# UDP-N-acetylmuramoylalanine--D-glutamate ligase (murD) in Staphylococcus aureus [Q2FZ92]

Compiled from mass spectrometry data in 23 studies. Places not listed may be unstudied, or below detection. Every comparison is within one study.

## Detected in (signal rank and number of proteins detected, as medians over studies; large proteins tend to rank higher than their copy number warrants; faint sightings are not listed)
cultured cells [no. 380 of 1300 (21 studies, middle half 330 to 440)]

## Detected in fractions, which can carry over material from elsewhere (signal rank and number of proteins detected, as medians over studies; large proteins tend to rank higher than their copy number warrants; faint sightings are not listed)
cultured cells, insoluble fraction [no. 160 of 600 (1 study)]

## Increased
growth in milk vs growth on bovine serum [Staphylococcus aureus JE2 (MRSA) cultures grown on agar]: 1.7-fold (n=5)

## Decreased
monensin-resistant mutant 2 vs susceptible parent strain [Staphylococcus aureus USA300 JE2 strains grown in Mueller-Hinton broth]: 1.3-fold (n=2)
monensin-resistant mutant 4 vs susceptible parent strain [Staphylococcus aureus USA300 JE2 strains grown in Mueller-Hinton broth]: 1.4-fold (n=2)
500 µM 2,2-dipyridyl (6 h) vs untreated [Staphylococcus aureus USA300 LAC wild-type cells grown in TSB]: 1.8-fold (n=3)
6 h vs 3 h of growth [secreted proteins from Staphylococcus aureus USA300 LAC cultures grown in TSB]: 4-fold (n=4)
16 h vs 3 h of growth [secreted proteins from Staphylococcus aureus USA300 LAC cultures grown in TSB]: 3.4-fold (n=4)